Proteins of whole lung tissue from saline-treated wild-type mice (rows 1–322 of 2902)

Whole lungs were taken from wild-type mice that received saline instead of bleomycin. They are the untreated reference in a study of how the extracellular matrix proteoglycan versican affects lung fibrosis. The tissue was lysed in SDS and digested, and proteins were quantified by label-free mass spectrometry.

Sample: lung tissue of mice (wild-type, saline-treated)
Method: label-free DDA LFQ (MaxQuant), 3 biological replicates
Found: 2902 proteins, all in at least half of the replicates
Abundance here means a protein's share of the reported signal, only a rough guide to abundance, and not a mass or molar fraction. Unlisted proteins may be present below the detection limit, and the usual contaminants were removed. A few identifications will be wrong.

1. Actg1 (Actin, cytoplasmic 2); 5.7%
2. H4c1 (Histone H4); 4.3%
3. H2bc4/H2bc18/H2bc9/… (Histone H2B type 1-C/E/G); 3.1%
4. Myh9 (Myosin-9); 2.3%
5. Ahnak (AHNAK nucleoprotein); 2.1%
6. H2ac20/Hist2h2aa1 (Histone H2A type 2-C); 1.9%
7. Myh14 (Myosin-14); 1.8%
8. Vim (Vimentin); 1.4%
9. Sptan1 (Spectrin alpha chain, non-erythrocytic 1); 1.4%
10. H1-2 (Histone H1.2); 1.3%
11. Cbr2 (Carbonyl reductase [NADPH] 2); 1.2%
12. Ager (Advanced glycosylation end product-specific receptor); 1.2%
13. Sptbn1 (Spectrin beta chain, non-erythrocytic 1); 1.1%
14. Hspg2 (Basement membrane-specific heparan sulfate proteoglycan core protein); 1%
15. Anxa2 (Annexin A2); 0.97%
16. H3c2 (Histone H3.2); 0.86%
17. Cavin1 (Caveolae-associated protein 1); 0.82%
18. Col6a3 (Collagen alpha-3(VI) chain); 0.74%
19. H1-4 (Histone H1.4); 0.73%
20. Hbb-b1 (Hemoglobin subunit beta-1); 0.68%
21. Plec (Plectin); 0.67%
22. Msn (Moesin); 0.62%
23. Tln1 (Talin-1); 0.6%
24. Lamc1 (Laminin subunit gamma-1); 0.6%
25. Hba (Hemoglobin subunit alpha); 0.57%
26. Tuba1a (Tubulin alpha-1A chain); 0.57%
27. Atp5f1a (ATP synthase F(1) complex subunit alpha, mitochondrial); 0.56%
28. Ctnnb1 (Catenin beta-1); 0.55%
29. Tubb4b (Tubulin beta-4B chain); 0.54%
30. Alb (Albumin); 0.54%
31. Lama5 (Laminin subunit alpha-5); 0.54%
32. Lmna (Prelamin-A/C); 0.54%
33. Ehd2 (EH domain-containing protein 2); 0.53%
34. Atp5f1b (ATP synthase F(1) complex catalytic subunit beta, mitochondrial); 0.53%
35. Myh10 (Myosin-10); 0.49%
36. Cd36 (Platelet glycoprotein 4); 0.49%
37. Anxa5 (Annexin A5); 0.49%
38. Myl6 (Myosin light polypeptide 6); 0.47%
39. Myo1c (Unconventional myosin-Ic); 0.46%
40. Anxa6 (Annexin); 0.46%
41. Flna (Filamin-A); 0.45%
42. Lamb2 (Laminin subunit beta-2); 0.44%
43. Slc25a5 (ADP/ATP translocase 2); 0.41%
44. Hspa8 (Heat shock cognate 71 kDa protein); 0.41%
45. Vcl (Vinculin); 0.38%
46. Rps27a/Uba52/Ubb/… (Ubiquitin-ribosomal protein eS31 fusion protein); 0.38%
47. Myh11 (Myosin-11); 0.38%
48. Calm3/Calm2/Calm1 (Calmodulin-3); 0.37%
49. Cavin2 (Caveolae-associated protein 2); 0.37%
50. Fbn1 (Fibrillin-1); 0.35%
51. Eef1a1 (Elongation factor 1-alpha 1); 0.35%
52. Cyp2f2 (Cytochrome P450 2F2); 0.34%
53. Fmo2 (Dimethylaniline monooxygenase [N-oxide-forming] 2); 0.32%
54. Lama3 (Laminin subunit alpha-3); 0.31%
55. Tpm3 (Tropomyosin 3, gamma); 0.31%
56. Tgm2 (Protein-glutamine gamma-glutamyltransferase 2); 0.3%
57. Hsp90b1 (Endoplasmin); 0.29%
58. Cltc (Clathrin heavy chain 1); 0.29%
59. Tmt1a (Methyltransferase like 7A1); 0.29%
60. Col4a2 (Collagen alpha-2(IV) chain); 0.28%
61. Hspa5 (Endoplasmic reticulum chaperone BiP); 0.28%
62. Krt7 (Keratin, type II cytoskeletal 7); 0.28%
63. Myl12b (Myosin regulatory light chain 12B); 0.27%
64. Ehd4 (EH domain-containing protein 4); 0.27%
65. Aldh2 (Aldehyde dehydrogenase, mitochondrial); 0.27%
66. Dync1h1 (Cytoplasmic dynein 1 heavy chain 1); 0.27%
67. H1-0 (Histone H1.0); 0.26%
68. Hsp90ab1 (Heat shock protein HSP 90-beta); 0.25%
69. Pdia3 (Protein disulfide-isomerase A3); 0.25%
70. Prx (Periaxin); 0.24%
71. Myo1b (Unconventional myosin-Ib); 0.24%
72. Nid1 (Nidogen-1); 0.24%
73. Inmt (Indolethylamine N-methyltransferase); 0.24%
74. Iqgap1 (Ras GTPase-activating-like protein IQGAP1); 0.24%
75. Col6a1 (Collagen alpha-1(VI) chain); 0.24%
76. Dpysl2 (Dihydropyrimidinase-related protein 2); 0.23%
77. Ces1d (Carboxylesterase 1D); 0.23%
78. Krt8 (Keratin, type II cytoskeletal 8); 0.23%
79. Gnai2 (Guanine nucleotide-binding protein G(i) subunit alpha-2); 0.22%
80. Ctnna1 (Catenin alpha-1); 0.22%
81. Prdx6 (Peroxiredoxin-6); 0.22%
82. Npnt (Nephronectin); 0.21%
83. Atp1a1 (Sodium/potassium-transporting ATPase subunit alpha-1); 0.21%
84. Jup (Junction plakoglobin); 0.21%
85. Anxa4 (Annexin A4); 0.2%
86. Cyb5a (Cytochrome b5); 0.2%
87. Aldh1a1 (Aldehyde dehydrogenase 1A1); 0.2%
88. Por (NADPH--cytochrome P450 reductase); 0.2%
89. Slc25a4 (ADP/ATP translocase 1); 0.2%
90. Pakap (PALM2-AKAP2 fusion protein); 0.2%
91. Anxa1 (Annexin A1); 0.19%
92. Des (Desmin); 0.19%
93. Actn4 (Alpha-actinin-4); 0.19%
94. Lmnb1 (Lamin-B1); 0.18%
95. Atp2a2 (Sarcoplasmic/endoplasmic reticulum calcium ATPase 2); 0.18%
96. Itgb1 (Integrin beta-1); 0.18%
97. Bcam (Basal cell adhesion molecule); 0.18%
98. Krt19 (Keratin, type I cytoskeletal 19); 0.18%
99. Gnb1 (Guanine nucleotide-binding protein G(I)/G(S)/G(T) subunit beta-1); 0.18%
100. Vdac1 (Non-selective voltage-gated ion channel VDAC1); 0.17%
101. Ywhae (14-3-3 protein epsilon); 0.17%
102. Ehd1 (EH domain-containing protein 1); 0.17%
103. Lmo7 (LIM domain only 7); 0.17%
104. Myof (Myoferlin); 0.17%
105. Tns1 (Tensin-1); 0.16%
106. Cav1 (Caveolin-1); 0.16%
107. Macroh2a1 (Core histone macro-H2A.1); 0.16%
108. Tjp1 (Zona occludens protein 1); 0.16%
109. Cyb5r3 (NADH-cytochrome b5 reductase 3); 0.16%
110. Dsp (Desmoplakin); 0.16%
111. Serpinh1 (Serpin H1); 0.16%
112. Ppia (Peptidyl-prolyl cis-trans isomerase A); 0.16%
113. Rap1b (Ras-related protein Rap-1b); 0.15%
114. Agrn (Agrin); 0.15%
115. Ncl (Nucleolin); 0.15%
116. Rpl18 (Large ribosomal subunit protein eL18); 0.15%
117. P4hb (Protein disulfide-isomerase); 0.15%
118. Fn1 (Fibronectin); 0.15%
119. Cyp2b10 (Cytochrome P450 2B10); 0.15%
120. Fmo1 (Flavin-containing monooxygenase 1); 0.15%
121. Lamb3 (Laminin subunit beta-3); 0.15%
122. Acaa2 (3-ketoacyl-CoA thiolase, mitochondrial); 0.14%
123. Ace (Angiotensin-converting enzyme); 0.14%
124. Col6a2 (Collagen alpha-2(VI) chain); 0.14%
125. Postn (Periostin); 0.14%
126. Ephx1 (Epoxide hydrolase 1); 0.14%
127. Gstm1 (Glutathione S-transferase Mu 1); 0.13%
128. Anxa3 (Annexin A3); 0.13%
129. Gapdh (Glyceraldehyde-3-phosphate dehydrogenase); 0.13%
130. Prdx1 (Peroxiredoxin-1); 0.13%
131. Selenbp1/Selenbp2 (Methanethiol oxidase); 0.13%
132. Hadha (Trifunctional enzyme subunit alpha, mitochondrial); 0.13%
133. Clic5 (Chloride intracellular channel protein 5); 0.12%
134. Aqp1 (Aquaporin-1); 0.12%
135. Icam1 (Intercellular adhesion molecule 1); 0.12%
136. Ywhaz (14-3-3 protein zeta/delta); 0.12%
137. Rps3 (Small ribosomal subunit protein uS3); 0.12%
138. Hmgb1 (High mobility group protein B1); 0.12%
139. Nherf2 (Na(+)/H(+) exchange regulatory cofactor NHE-RF2); 0.12%
140. Sec14l3 (SEC14-like 3 (S. cerevisiae)); 0.12%
141. Cyp4b1 (Cytochrome P450 4B1); 0.12%
142. Myh4 (Myosin-4); 0.12%
143. Myo1d (Unconventional myosin-Id); 0.12%
144. Vdac2 (Non-selective voltage-gated ion channel VDAC2); 0.12%
145. Hnrnpa2b1 (Heterogeneous nuclear ribonucleoproteins A2/B1); 0.12%
146. H1-3 (Histone H1.3); 0.11%
147. Rab11b (Ras-related protein Rab-11B); 0.11%
148. Rpl7a (Large ribosomal subunit protein eL8); 0.11%
149. Arf1/Arf3 (ADP-ribosylation factor 1); 0.11%
150. Uqcrc2 (Cytochrome b-c1 complex subunit 2, mitochondrial); 0.11%
151. H1-5 (Histone H1.5); 0.11%
152. Lamb1 (Laminin subunit beta-1); 0.11%
153. Cat (Catalase); 0.11%
154. Uqcrc1 (Cytochrome b-c1 complex subunit 1, mitochondrial); 0.11%
155. Hspd1 (60 kDa heat shock protein, mitochondrial); 0.11%
156. Bgn (Biglycan); 0.11%
157. Rpn1 (Dolichyl-diphosphooligosaccharide--protein glycosyltransferase subunit 1); 0.11%
158. Rps9 (Small ribosomal subunit protein uS4); 0.11%
159. Gnb2 (Guanine nucleotide-binding protein G(I)/G(S)/G(T) subunit beta-2); 0.1%
160. Mdh2 (Malate dehydrogenase, mitochondrial); 0.1%
161. Macf1 (Microtubule-actin cross-linking factor 1, isoforms 1/2/3/4); 0.1%
162. Vcp (Transitional endoplasmic reticulum ATPase); 0.1%
163. Rplp2 (Large ribosomal subunit protein P2); 0.1%
164. Ca4 (Carbonic anhydrase 4); 0.1%
165. Rhoa (Transforming protein RhoA); 0.1%
166. Cul1 (Cullin-1); 0.1%
167. Immt (MICOS complex subunit Mic60); 0.098%
168. Vat1 (Synaptic vesicle membrane protein VAT-1 homolog); 0.096%
169. Ctnnd1 (Catenin delta-1); 0.096%
170. Akap5 (A-kinase anchor protein 5); 0.095%
171. Rps8 (Small ribosomal subunit protein eS8); 0.095%
172. Rac1/Rac3 (Ras-related C3 botulinum toxin substrate 1); 0.093%
173. Actn1 (F-actin cross-linking protein); 0.093%
174. H2az2/H2az1 (Histone H2A.V); 0.093%
175. Alcam (CD166 antigen); 0.091%
176. Rab7a (Ras-related protein Rab-7a); 0.091%
177. Hnrnpa3 (Heterogeneous nuclear ribonucleoprotein A3); 0.091%
178. Fasn (Fatty acid synthase); 0.089%
179. Podxl (Podocalyxin); 0.089%
180. Mgst1 (Microsomal glutathione S-transferase 1); 0.087%
181. Crip2 (Cysteine-rich protein 2); 0.087%
182. Dpep1 (Dipeptidase 1); 0.086%
183. Rpl4 (Large ribosomal subunit protein uL4); 0.086%
184. Gsn (Gelsolin); 0.085%
185. Utrn (Utrophin); 0.084%
186. Fermt2 (Fermitin family homolog 2); 0.083%
187. Rps13 (Small ribosomal subunit protein uS15); 0.083%
188. H2-D1/H2-L (H-2 class I histocompatibility antigen, D-B alpha chain); 0.082%
189. Sod1 (Superoxide dismutase [Cu-Zn]); 0.082%
190. Ppib (Peptidyl-prolyl cis-trans isomerase B); 0.081%
191. Atp5pd (ATP synthase peripheral stalk subunit d, mitochondrial); 0.081%
192. Krt18 (Keratin, type I cytoskeletal 18); 0.08%
193. Epb41l2 (Band 4.1-like protein 2); 0.08%
194. Tjp2 (Tight junction protein 2); 0.08%
195. Tf (Serotransferrin); 0.08%
196. Scgb1a1 (Uteroglobin); 0.08%
197. Pkm (Pyruvate kinase PKM); 0.08%
198. Anxa11 (Annexin A11); 0.079%
199. Cfl1 (Cofilin-1); 0.079%
200. Calr (Calreticulin); 0.079%
201. Cdk5 (Cyclin-dependent kinase 5); 0.079%
202. Canx (Calnexin); 0.078%
203. Rpn2 (Dolichyl-diphosphooligosaccharide--protein glycosyltransferase subunit 2); 0.078%
204. Plvap (Plasmalemma vesicle-associated protein); 0.078%
205. Lmnb2 (Lamin-B2); 0.078%
206. Hnrnpu (Heterogeneous nuclear ribonucleoprotein U); 0.076%
207. Cox4i1 (Cytochrome c oxidase subunit 4 isoform 1, mitochondrial); 0.076%
208. Rpl13 (Large ribosomal subunit protein eL13); 0.076%
209. Tubb5 (Tubulin beta-5 chain); 0.075%
210. Rpl27 (Large ribosomal subunit protein eL27); 0.075%
211. Enpep (Glutamyl aminopeptidase); 0.075%
212. Slc44a2 (Choline transporter-like protein 2); 0.075%
213. Rpl6 (Large ribosomal subunit protein eL6); 0.073%
214. Itga1 (Integrin alpha-1); 0.073%
215. Syne2 (Nesprin-2); 0.073%
216. Lama4 (Laminin subunit alpha-4); 0.073%
217. Rplp0 (Large ribosomal subunit protein uL10); 0.073%
218. Atp5f1c (ATP synthase F(1) complex subunit gamma, mitochondrial); 0.071%
219. Slc25a3 (Solute carrier family 25 member 3); 0.071%
220. Emilin1 (EMILIN-1); 0.071%
221. Eef2 (Elongation factor 2); 0.071%
222. Rps3a (Small ribosomal subunit protein eS1); 0.071%
223. Lamc2 (Laminin subunit gamma-2); 0.071%
224. Tpm4 (Tropomyosin alpha-4 chain); 0.07%
225. Pecam1 (Platelet endothelial cell adhesion molecule); 0.07%
226. Cyb5b (Cytochrome b5 type B); 0.07%
227. Glud1 (Glutamate dehydrogenase 1, mitochondrial); 0.07%
228. Capzb (F-actin-capping protein subunit beta); 0.069%
229. Ckap4 (Cytoskeleton-associated protein 4); 0.069%
230. Rab14 (Ras-related protein Rab-14); 0.069%
231. Rab6a (Ras-related protein Rab-6A); 0.068%
232. Esyt1 (Extended synaptotagmin-1); 0.067%
233. Ap2b1 (AP-2 complex subunit beta); 0.067%
234. H2-K1 (H-2 class I histocompatibility antigen, K-B alpha chain); 0.067%
235. Ddost (Dolichyl-diphosphooligosaccharide--protein glycosyltransferase 48 kDa subunit); 0.067%
236. Rps4x (Small ribosomal subunit protein eS4); 0.067%
237. Maob (Amine oxidase [flavin-containing] B); 0.067%
238. Hsd17b11 (Estradiol 17-beta-dehydrogenase 11); 0.066%
239. Synm (Synemin); 0.066%
240. Phb2 (Prohibitin-2); 0.066%
241. Rps16 (Small ribosomal subunit protein uS9); 0.066%
242. Atp2b1 (Plasma membrane calcium-transporting ATPase 1); 0.065%
243. Mprip (Myosin phosphatase Rho-interacting protein); 0.065%
244. Tspan8 (Tetraspanin-8); 0.065%
245. Cap1 (Adenylyl cyclase-associated protein 1); 0.065%
246. Hspa12b (Heat shock 70 kDa protein 12B); 0.065%
247. Tpm1 (Tropomyosin alpha-1 chain); 0.064%
248. Capza2 (F-actin-capping protein subunit alpha-2); 0.064%
249. Ilk (Scaffold protein ILK); 0.064%
250. Phb1 (Prohibitin 1); 0.064%
251. Mal2 (Protein MAL2); 0.064%
252. Rpl3 (Large ribosomal subunit protein uL3); 0.064%
253. Rps25 (Small ribosomal subunit protein eS25); 0.063%
254. Rps2 (Small ribosomal subunit protein uS5); 0.063%
255. Limch1 (LIM and calponin homology domains-containing protein 1); 0.063%
256. Atp5po (ATP synthase peripheral stalk subunit OSCP, mitochondrial); 0.063%
257. Sdha (Succinate dehydrogenase [ubiquinone] flavoprotein subunit, mitochondrial); 0.063%
258. Rab10 (Ras-related protein Rab-10); 0.062%
259. Rps11 (Small ribosomal subunit protein uS17); 0.062%
260. Hsp90aa1 (Heat shock protein HSP 90-alpha); 0.061%
261. Tmpo (Lamina-associated polypeptide 2, isoforms beta/delta/epsilon/gamma); 0.061%
262. Hsd11b1 (11-beta-hydroxysteroid dehydrogenase 1); 0.06%
263. Lrp1 (Prolow-density lipoprotein receptor-related protein 1); 0.06%
264. Arhgdia (Rho GDP-dissociation inhibitor 1); 0.06%
265. Rras (Ras-related protein R-Ras); 0.06%
266. Rpl12 (Large ribosomal subunit protein uL11); 0.06%
267. Sftpa1 (Pulmonary surfactant-associated protein A); 0.06%
268. Rps15a (Small ribosomal subunit protein uS8); 0.059%
269. Dpp4 (Dipeptidyl peptidase 4); 0.059%
270. Got2 (Aspartate aminotransferase, mitochondrial); 0.058%
271. Prdx2 (Peroxiredoxin-2); 0.057%
272. Uba1 (Ubiquitin-like modifier-activating enzyme 1); 0.057%
273. Ppl (Periplakin); 0.057%
274. Rpl23a (Large ribosomal subunit protein uL23); 0.057%
275. Rpl10a (Large ribosomal subunit protein uL1); 0.057%
276. Calcrl (Calcitonin gene-related peptide type 1 receptor); 0.057%
277. Eif4a1 (Eukaryotic initiation factor 4A-I); 0.056%
278. Rpl7 (Large ribosomal subunit protein uL30); 0.056%
279. Cdh5 (Cadherin-5); 0.055%
280. Mylk (Myosin light chain kinase, smooth muscle); 0.055%
281. Fbln5 (Fibulin-5); 0.055%
282. Slc25a11 (Mitochondrial 2-oxoglutarate/malate carrier protein); 0.055%
283. Ogdh (2-oxoglutarate dehydrogenase complex component E1); 0.055%
284. Pdia6 (Protein disulfide-isomerase A6); 0.055%
285. Vdac3 (Non-selective voltage-gated ion channel VDAC3); 0.054%
286. Sfxn3 (Sideroflexin-3); 0.054%
287. Aldh3a2 (Aldehyde dehydrogenase family 3 member A2); 0.054%
288. Itga3 (Integrin alpha-3); 0.054%
289. Myl4 (Myosin light chain 4); 0.054%
290. Ddx5 (Probable ATP-dependent RNA helicase DDX5); 0.053%
291. Anxa7 (Annexin A7); 0.053%
292. Acsl1 (Long-chain-fatty-acid--CoA ligase 1); 0.052%
293. Cav2 (Caveolin-2); 0.052%
294. Tkt (Transketolase); 0.052%
295. Eno1 (Alpha-enolase); 0.052%
296. Apoa1 (Apolipoprotein A-I); 0.051%
297. Tagln2 (Transgelin-2); 0.051%
298. Cse1l (Exportin-2); 0.051%
299. Rps19 (Small ribosomal subunit protein eS19); 0.051%
300. Parva (Alpha-parvin); 0.051%
301. Copa (Coatomer subunit alpha); 0.05%
302. Nme1/Nme2 (Nucleoside diphosphate kinase A); 0.05%
303. Flnb (Filamin-B); 0.05%
304. Lum (Lumican); 0.05%
305. Thbd (Thrombomodulin); 0.05%
306. Rpl24 (Large ribosomal subunit protein eL24); 0.05%
307. Vwf (von Willebrand factor); 0.05%
308. H1-1 (Histone H1.1); 0.049%
309. Rpl27a (Large ribosomal subunit protein uL15); 0.049%
310. Scn7a (Sodium channel protein type 7 subunit alpha); 0.049%
311. Setd3 (Actin-histidine N-methyltransferase); 0.049%
312. Rpl14 (Large ribosomal subunit protein eL14); 0.049%
313. Gpd2 (Glycerol-3-phosphate dehydrogenase, mitochondrial); 0.048%
314. Hspa9 (Stress-70 protein, mitochondrial); 0.048%
315. Idh2 (Isocitrate dehydrogenase [NADP], mitochondrial); 0.048%
316. Rpl17 (Large ribosomal subunit protein uL22); 0.048%
317. Aco2 (Aconitate hydratase, mitochondrial); 0.048%
318. Rab2a/Rab2b (Ras-related protein Rab-2A); 0.048%
319. H2ax (Histone H2AX); 0.047%
320. Rtn4 (Reticulon-4); 0.047%
321. Rps6 (Small ribosomal subunit protein eS6); 0.047%
322. Adh1 (Alcohol dehydrogenase 1); 0.047%

Alongside cytoskeletal proteins and histones, the most abundant proteins include the alveolar type I cell marker Ager, basement-membrane components (perlecan, laminins) and the caveolae proteins Cavin1 and Cavin2, which fit the thin alveolar epithelium and dense capillary bed of the lung. Hemoglobin and albumin come from blood retained in the tissue. Cardiac myosin and cardiac actin most likely come from the myocardial sleeves that surround the mouse pulmonary veins.